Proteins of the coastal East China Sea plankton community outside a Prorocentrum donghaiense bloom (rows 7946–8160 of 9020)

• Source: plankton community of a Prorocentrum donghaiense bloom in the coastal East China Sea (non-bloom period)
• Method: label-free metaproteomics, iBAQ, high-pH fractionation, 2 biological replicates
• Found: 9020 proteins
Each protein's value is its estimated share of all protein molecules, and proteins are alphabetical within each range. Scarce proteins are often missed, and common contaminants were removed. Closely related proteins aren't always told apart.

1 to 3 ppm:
id	name	organism
CL10025.Contig1_All	1-202 7 612 hypothetical protein GUITHDRAFT_119564	Guillardia theta
CL10057.Contig3_All	1-287 302 1162 hypothetical protein THAOC_19037	Thalassiosira oceanica
CL10106.Contig2_All	1-270 92 901 hypothetical protein AURANDRAFT_13380, partial	Aureococcus anophagefferens
CL10332.Contig7_All	1-284 280 1131 hypothetical protein EMIHUDRAFT_54215, partial	Emiliania huxleyi
CL11030.Contig2_All	1-373 19 1137 Protein kinase, ATP binding site	Nannochloropsis gaditana
CL11122.Contig3_All	1-364 33 1124 Branched-chain amino acid aminotransferase II	Ostreococcus tauri
CL11255.Contig2_All	1-456 503 1870 hypothetical protein Bathy17g00150	Bathycoccus prasinos
CL11548.Contig3_All	1-636 892 2799 hypothetical protein COCSUDRAFT_27748	Coccomyxa subellipsoidea
CL11624.Contig5_All	1-566 287 1984 hypothetical protein GUITHDRAFT_159419	Guillardia theta
CL11713.Contig1_All		
CL11727.Contig1_All	Magnesium-chelatase subunit ChlI	Nephroselmis olivacea
CL1258.Contig3_All	1-250 344 1093 hypothetical protein EUTSA_v10000864mg	Eutrema salsugineum
CL12954.Contig1_All	1-891 76 2748 hypothetical protein H257_03182	Aphanomyces astaci
CL1337.Contig5_All	1-273 88 906 inorganic pyrophosphatase	Thalassiosira pseudonana
CL13664.Contig3_All	1-614 123 1964 peptidylprolyl isomerase domain and WD repeat-containing protein 1	Phytophthora infestans
CL1373.Contig8_All	1-1063 104 3292 hypothetical protein THAPSDRAFT_8524	Thalassiosira pseudonana
CL13987.Contig1_All	1-189 149 715 mitochondrial ATP synthase oligomycin sensitivity-conferring protein, partial	Karlodinium veneficum
CL13987.Contig2_All	1-188 148 711 mitochondrial ATP synthase oligomycin sensitivity-conferring protein, partial	Karlodinium veneficum
CL14728.Contig2_All	1-775 48 2372 hypothetical protein THAOC_37225	Thalassiosira oceanica
CL14931.Contig3_All	1-489 2 1468 glutathione reductase	Brassica juncea
CL15326.Contig1_All	1-1841 33 5555 PREDICTED: myosin-17-like	Oryza brachyantha
CL15674.Contig2_All	1-718 82 2235 inorganic pyrophosphatase, partial	Genlisea aurea
CL1594.Contig3_All	1-193 677 1255 hypothetical protein PHYSODRAFT_319997	Phytophthora sojae
CL16365.Contig1_All	1-446 484 1821 predicted protein	Micromonas pusilla
CL164.Contig4_All	1-155 14 478 enolase 3	Karenia brevis
CL1680.Contig4_All	1-668 337 2340 hypothetical protein EMIHUDRAFT_468499	Emiliania huxleyi
CL17256.Contig2_All	1-604 333 2144 Phospholipase B-like 1	Auxenochlorella protothecoides
CL17965.Contig5_All	1-127 3 383 hypothetical protein THAOC_13316, partial	Thalassiosira oceanica
CL1954.Contig2_All	1-682 68 2113 Prefoldin	Ostreococcus tauri
CL19787.Contig1_All	1-573 180 1898 glucose-methanol-choline oxidoreductase	Nannochloropsis gaditana
CL19952.Contig3_All	1-151 4 456 light-harvesting protein, partial	Symbiodinium sp. C3
CL2002.Contig6_All	1-1520 379 4938 predicted protein	Thalassiosira pseudonana
CL20032.Contig3_All	1-271 43 855 ubiquinol-cytochrome c chaperone	Pfiesteria piscicida
CL20718.Contig1_All	1-356 6 1073 hypothetical protein GUITHDRAFT_149888	Guillardia theta
CL20902.Contig2_All		
CL21255.Contig1_All	1-356 325 1392 hypothetical protein EMIHUDRAFT_195803	Emiliania huxleyi
CL23720.Contig9_All	1-401 149 1351 predicted protein	Phaeodactylum tricornutum
CL23848.Contig3_All	1-397 102 1292 hypothetical protein AURANDRAFT_69617	Aureococcus anophagefferens
CL2393.Contig4_All	1-188 107 670 60S ribosomal protein, partial	Prorocentrum minimum
CL25758.Contig3_All		
CL2637.Contig4_All	1-342 74 1099 hypothetical protein CHLNCDRAFT_48281	Chlorella variabilis
CL27410.Contig1_All	1-372 1774 2889 unnamed protein product	Chondrus crispus
CL27776.Contig2_All	1-1105 85 3399 hypothetical protein GUITHDRAFT_162941	Guillardia theta
CL28549.Contig3_All	1-478 416 1849 cysteine desulfurase activator complex subunit SufB	Pyropia fucicola
CL29850.Contig3_All	1-582 114 1859 phosphoenolpyruvate carboxykinase, splice variant	Chlamydomonas reinhardtii
CL29856.Contig1_All	1-187 2 562 hypothetical protein VOLCADRAFT_120788	Volvox carteri
CL30175.Contig2_All	1-659 39 2015 hypothetical protein L914_13280	Phytophthora parasitica
CL31645.Contig1_All	1-419 5 1261 hypothetical protein GUITHDRAFT_142132	Guillardia theta
CL31993.Contig3_All	1-295 115 999 hypothetical protein GUITHDRAFT_86396	Guillardia theta
CL33888.Contig1_All		
CL3396.Contig9_All	1-477 173 1603 Aspartate ammonia-lyase	Blastocystis hominis
CL34554.Contig2_All	1-677 79 2109 hypothetical protein AURANDRAFT_36465	Aureococcus anophagefferens
CL35375.Contig1_All	1-587 44 1804 conserved hypothetical protein	Phytophthora infestans
CL35772.Contig1_All	1-293 132 1010 PREDICTED: protein SEC13 homolog	Pyrus x
CL36344.Contig6_All	1-255 67 831 conserved unknown protein	Ectocarpus siliculosus
CL36705.Contig3_All	1-657 291 2261 PREDICTED: DNA topoisomerase 3-beta isoform X1	Brassica rapa
CL36741.Contig2_All	1-336 7 1014 hypothetical protein AURANDRAFT_65267	Aureococcus anophagefferens
CL37782.Contig1_All	1-376 17 1144 actin	Bathycoccus prasinos
CL37926.Contig2_All	1-496 22 1509 hypothetical protein AURANDRAFT_36724	Aureococcus anophagefferens
CL39662.Contig3_All	1-394 103 1284 conserved hypothetical protein	Phytophthora infestans
CL40054.Contig2_All	1-734 723 2924 hypothetical protein GUITHDRAFT_84453	Guillardia theta
CL40056.Contig3_All	1-318 1275 2228 predicted protein	Micromonas pusilla
CL42502.Contig1_All	1-1824 40 5511 predicted protein	Ostreococcus lucimarinus
CL43183.Contig3_All	1-272 344 1159 conserved unknown protein	Ectocarpus siliculosus
CL45074.Contig2_All	1-232 71 766 hypothetical protein SDRG_13836	Saprolegnia diclina
CL45298.Contig2_All	1-308 201 1124 hypothetical protein AURANDRAFT_64256	Aureococcus anophagefferens
CL46833.Contig2_All	1-155 97 561 ferredoxin component (biphenyl dioxygenase, Rieske iron-sulfur component related protein)	Galdieria sulphuraria
CL46913.Contig2_All	1-289 1 867 predicted protein	Thalassiosira pseudonana
CL47182.Contig2_All	1-574 71 1792 hypothetical protein THAOC_06126	Thalassiosira oceanica
CL48087.Contig2_All	1-912 171 2906 PREDICTED: zinc-metallopeptidase, peroxisomal-like	Setaria italica
CL48643.Contig3_All	1-482 93 1538 hypothetical protein SELMODRAFT_403225	Selaginella moellendorffii
CL48870.Contig2_All	1-1259 117 3893 non-transporter ABC protein	Micromonas sp. RCC299
CL49812.Contig1_All	1-330 99 1088 hypothetical protein SPRG_00063	Saprolegnia parasitica
CL49886.Contig1_All	1-395 133 1317 Transmembrane protein 87B	Morus notabilis
CL50147.Contig4_All	1-577 28 1758 gamma-adaptin	Emiliania huxleyi
CL51314.Contig2_All	1-213 80 718 PREDICTED: V-type proton ATPase subunit E2-like isoform X1	Glycine max
CL51743.Contig1_All	1-180 44 583 60S ribosomal protein L17A	Hevea brasiliensis
CL52107.Contig2_All	1-307 50 970 hypothetical protein H257_16600	Aphanomyces astaci
CL52817.Contig1_All		
CL54366.Contig2_All	1-226 5 682 hypothetical protein EMIHUDRAFT_443505	Emiliania huxleyi
CL55296.Contig1_All	1-280 215 1054 hypothetical protein F443_18548	Phytophthora parasitica
CL5767.Contig5_All	1-640 121 2040 hypothetical protein THAOC_34878	Thalassiosira oceanica
CL59278.Contig2_All	1-451 231 1583 CAMK/CDPK protein kinase	Phytophthora parasitica
CL59860.Contig1_All	1-1109 9 3335 pyrophosphate--fructose 6-phosphate 1-phosphotransferase subunit beta	Nannochloropsis gaditana
CL60185.Contig2_All	1-411 140 1372 PREDICTED: starvation-sensing protein RspA-like	Cucumis sativus
CL60283.Contig2_All	1-225 13 687 hypothetical protein THAOC_33085	Thalassiosira oceanica
CL61304.Contig4_All	1-421 1 1263 hypothetical protein THAPSDRAFT_28496	Thalassiosira pseudonana
CL61728.Contig2_All	1-156 8 475 60S ribosomal protein L6, putative	Ricinus communis
CL61797.Contig1_All		Thalassiosira pseudonana
CL63221.Contig2_All	1-179 105 641 RNA recognition motif protein	Karlodinium veneficum
CL63792.Contig3_All		
CL64260.Contig2_All	1-226 740 1417 PREDICTED: (DL)-glycerol-3-phosphatase 1-like	Solanum tuberosum
CL64674.Contig8_All	1-254 1 762 hypothetical protein THAOC_30677	Thalassiosira oceanica
CL6518.Contig3_All	1-354 59 1120 hypothetical protein Tb10.6k15.3460	Alexandrium fundyense
CL6548.Contig1_All	1-368 153 1256 unknown	Heterocapsa triquetra
CL67123.Contig2_All	1-258 68 841 40S ribosomal protein SA	Chondrus crispus
CL67146.Contig7_All	1-855 49 2613 glucan phosphorylase	Guillardia theta
CL67554.Contig2_All	1-363 808 1896 nad-dependent epimerase/dehydratase	Phaeodactylum tricornutum
CL759.Contig4_All	1-484 72 1523 hypothetical protein GUITHDRAFT_159167	Guillardia theta
CL8756.Contig2_All	1-813 113 2551 predicted protein	Thalassiosira pseudonana
CL8956.Contig4_All	1-753 579 2837 putative PKG-Ib	Ectocarpus siliculosus
Unigene100160_All	1-117 268 618 conserved hypothetical protein	Phytophthora infestans
Unigene100337_All	1-408 1015 2238 alpha methylacyl-CoA racemase, putative	Ricinus communis
Unigene100584_All	1-347 30 1070 ATP-binding cassette superfamily	Micromonas sp. RCC299
Unigene101284_All	1-511 95 1627 predicted protein	Ostreococcus lucimarinus
Unigene101463_All	1-641 196 2118 hypothetical protein EMIHUDRAFT_432641	Emiliania huxleyi
Unigene101696_All	1-125 12 386 hypothetical protein H310_01885	Aphanomyces invadans
Unigene101976_All	1-142 11 436 conserved unknown protein	Ectocarpus siliculosus
Unigene103559_All	1-401 105 1307 hypothetical protein AURANDRAFT_66936	Aureococcus anophagefferens
Unigene103987_All	1-310 220 1149 unknown	Lotus japonicus
Unigene108500_All	1-307 131 1051 cathepsin Z (ISS)	Ostreococcus tauri
Unigene108573_All	1-744 2 2233 predicted protein	Hordeum vulgare
Unigene108583_All	1-245 31 765 predicted protein	Thalassiosira pseudonana
Unigene11575_All	1-177 27 557 predicted protein	Physcomitrella patens
Unigene117019_All	1-654 44 2005 heat shock 70 kDa protein	Phytophthora infestans
Unigene118218_All	1-462 96 1481 unnamed protein product	Vitis vinifera
Unigene119190_All	1-467 1366 2766 unnamed protein product	Albugo candida
Unigene119922_All		
Unigene120935_All	1-449 29 1375 hypothetical protein CHLNCDRAFT_144962	Chlorella variabilis
Unigene121982_All	1-360 3 1082 PREDICTED: 60S ribosomal protein L3	Eucalyptus grandis
Unigene123431_All	1-308 37 960 Short-chain dehydrogenase/reductase	Ectocarpus siliculosus
Unigene123676_All	1-272 176 991 predicted protein	Phaeodactylum tricornutum
Unigene123760_All	1-292 49 924 hypothetical protein EMIHUDRAFT_78205	Emiliania huxleyi
Unigene128033_All	1-180 2 541 beta CA	Emiliania huxleyi
Unigene130650_All	1-239 144 860 PREDICTED: uncharacterized protein LOC101305961	Fragaria vesca
Unigene134128_All		
Unigene139381_All	1-678 14 2047 Mitochondrial substrate/solute carrier	Ostreococcus tauri
Unigene139473_All	1-338 206 1219 hypothetical protein EMIHUDRAFT_215920	Emiliania huxleyi
Unigene139488_All	1-891 33 2705 sarcosine dehydrogenase	Emiliania huxleyi
Unigene139489_All	1-797 292 2682 predicted protein	Micromonas sp. RCC299
Unigene139851_All		
Unigene139930_All	1-99 615 911 PREDICTED: far upstream element-binding protein 1-like isoform X2	Pyrus x
Unigene139933_All	1-604 114 1925 PREDICTED: transmembrane 9 superfamily member 4-like	Musa acuminata
Unigene140001_All	1-214 34 675 hypothetical protein THAOC_14683	Thalassiosira oceanica
Unigene142197_All	1-504 120 1631 threonine dehydratase	Nannochloropsis gaditana
Unigene143244_All		
Unigene145153_All	1-181 280 822 hypothetical protein GUITHDRAFT_83326, partial	Guillardia theta
Unigene157316_All_1		
Unigene157319_All	1-875 7 2631 predicted protein	Phaeodactylum tricornutum
Unigene158795_All	1-536 68 1675 hypothetical protein AURANDRAFT_23593	Aureococcus anophagefferens
Unigene159413_All	1-520 185 1744 alanine transaminase	Gloiopeltis furcata
Unigene159562_All	1-434 156 1457 conserved unknown protein	Ectocarpus siliculosus
Unigene160072_All	1-664 50 2041 predicted protein	Physcomitrella patens
Unigene160273_All	1-326 91 1068 hypothetical protein EMIHUDRAFT_218325	Emiliania huxleyi
Unigene160606_All	1-859 138 2714 predicted protein	Micromonas sp. RCC299
Unigene160888_All		
Unigene1613_All	1-285 276 1130 checkpoint kinase	Nannochloropsis gaditana
Unigene162239_All	1-306 357 1274 Drug/Metabolite transporter superfamily	Bathycoccus prasinos
Unigene162454_All	1-346 138 1175 PREDICTED: glycerol-3-phosphate dehydrogenase	Musa acuminata
Unigene162795_All	1-241 116 838 predicted protein	Thalassiosira pseudonana
Unigene163281_All	1-284 247 1098 hypothetical protein H310_09425	Aphanomyces invadans
Unigene165966_All		
Unigene166381_All		
Unigene175251_All	1-252 60 815 PREDICTED: triosephosphate isomerase, cytosolic	Cucumis melo
Unigene175531_All	1-317 257 1207 calreticulin	Pfiesteria piscicida
Unigene177838_All	1-305 6 920 predicted protein	Micromonas sp. RCC299
Unigene178306_All	1-313 88 1026 hypothetical protein EMIHUDRAFT_447395	Emiliania huxleyi
Unigene178616_All	1-521 224 1786 starch synthase	Selaginella moellendorffii
Unigene180105_All	1-166 100 597 unknown	Karlodinium veneficum
Unigene181055_All	1-413 345 1583 phosphoglycerate kinase	Heterocapsa triquetra
Unigene181316_All	1-215 126 770 mannose-P-dolichol utilization defect 1 protein	Phytophthora infestans
Unigene181717_All	1-368 40 1143 serine/threonine kinase	Karlodinium veneficum
Unigene185424_All	1-302 15 920 predicted protein	Thalassiosira pseudonana
Unigene186269_All	1-205 66 680 6,7-dimethyl-8-ribityllumazine synthase	Ectocarpus siliculosus
Unigene21086_All	1-546 800 2437 predicted protein	Micromonas sp. RCC299
Unigene21273_All	1-689 1171 3237 hypothetical protein EMIHUDRAFT_432641	Emiliania huxleyi
Unigene22487_All	1-191 20 592 predicted protein	Micromonas sp. RCC299
Unigene23922_All	1-446 72 1409 mitochondrial citrate synthase-like protein 1	Karlodinium veneficum
Unigene23973_All	1-232 88 783 hypothetical protein AURANDRAFT_61460	Aureococcus anophagefferens
Unigene240269_All	1-158 87 560 ribosomal protein L17	Amphidinium carterae
Unigene24070_All	1-338 39 1052 hypothetical protein AURANDRAFT_71686	Aureococcus anophagefferens
Unigene26306_All	1-280 126 965 hypothetical protein AURANDRAFT_63137	Aureococcus anophagefferens
Unigene27442_All	1-159 3 479 conserved hypothetical protein	Pfiesteria piscicida
Unigene2857_All	1-646 316 2253 type-II calcium-dependent NADH dehydrogenase	Chlamydomonas reinhardtii
Unigene288837_All	1-256 45 812 flavoprotein	Bathycoccus prasinos
Unigene29173_All	1-327 26 1006 predicted protein	Phaeodactylum tricornutum
Unigene29585_All	1-233 53 751 60S ribosomal proteins L8 and L2/40S ribosomal protein S15 fusion protein	Oxyrrhis marina
Unigene299790_All	1-163 2 490 photosystem II chlorophyll-binding protein CP-47	Lingulodinium polyedrum
Unigene30518_All		
Unigene32105_All	1-381 29 1171 60S ribosomal protein L3	Saprolegnia parasitica
Unigene365076_All	1-575 66 1790 PREDICTED: chaperonin CPN60-like 1, mitochondrial	Brassica rapa
Unigene39753_All	1-453 37 1395 hypothetical protein EMIHUDRAFT_420746	Emiliania huxleyi
Unigene39930_All	1-316 596 1543 unnamed protein product	Ostreococcus tauri
Unigene41133_All	1-429 107 1393 dead box family RNA helicase	Thalassiosira pseudonana
Unigene41424_All_1		
Unigene41532_All	1-527 61 1641 CAMK/CDPK protein kinase	Saprolegnia diclina
Unigene4194_All	1-493 116 1594 hypothetical protein EMIHUDRAFT_212280	Emiliania huxleyi
Unigene422804_All	1-701 3 2105 predicted protein	Bathycoccus prasinos
Unigene42528_All	1-233 38 736 predicted protein	Hordeum vulgare
Unigene43248_All	1-389 2 1168 CoA-transferase family protein	Galdieria sulphuraria
Unigene44037_All	1-716 104 2251 AP-3 complex subunit beta-1	Chondrus crispus
Unigene45908_All	1-131 358 750 PMSR-domain-containing protein	Coccomyxa subellipsoidea
Unigene46339_All	1-228 70 753 predicted protein	Micromonas sp. RCC299
Unigene4702_All	1-201 89 691 PREDICTED: 60S ribosomal protein L6	Nelumbo nucifera
Unigene503171_All	1-341 92 1114 predicted protein	Phaeodactylum tricornutum
Unigene50339_All	1-206 57 674 predicted protein	Thalassiosira pseudonana
Unigene506140_All	1-130 99 488 hypothetical protein THAOC_31479	Thalassiosira oceanica
Unigene51723_All	1-283 61 909 putative prohibitin	Emiliania huxleyi
Unigene59546_All		
Unigene60396_All	1-812 4 2439 hypothetical protein AURANDRAFT_62802	Aureococcus anophagefferens
Unigene6145_All	1-524 97 1668 predicted protein	Physcomitrella patens
Unigene62937_All	1-538 77 1690 hypothetical protein EMIHUDRAFT_469808	Emiliania huxleyi
Unigene63711_All	1-114 156 497 Grx_C2.1 - glutaredoxin subgroup I	Zea mays
Unigene6535_All	1-284 434 1285 predicted protein	Chlamydomonas reinhardtii
Unigene65651_All	1-328 76 1059 hypothetical protein AURANDRAFT_63929	Aureococcus anophagefferens
Unigene6967_All	1-377 190 1320 predicted protein	Thalassiosira pseudonana
Unigene79303_All	1-394 374 1555 hypothetical protein AURANDRAFT_64299	Aureococcus anophagefferens
Unigene81087_All	1-419 21 1277 hypothetical protein EMIHUDRAFT_198823	Emiliania huxleyi
Unigene81516_All	1-418 97 1350 hypothetical protein EMIHUDRAFT_461162	Emiliania huxleyi
Unigene84569_All	1-262 88 873 short-chain dehydrogenase/reductase SDR	Coccomyxa subellipsoidea
Unigene888_All	1-377 76 1206 hypothetical protein GUITHDRAFT_158114	Guillardia theta
Unigene89740_All	1-271 1 813 conserved unknown protein	Ectocarpus siliculosus
Unigene99344_All	1-220 616 1275 alpha-tubulin suppressor protein	Karenia brevis
Unigene99559_All	1-849 893 3439 unnamed protein product	Blastocystis hominis
Unigene99837_All	1-299 155 1051 PREDICTED: serine/threonine-protein kinase PBS1	Nelumbo nucifera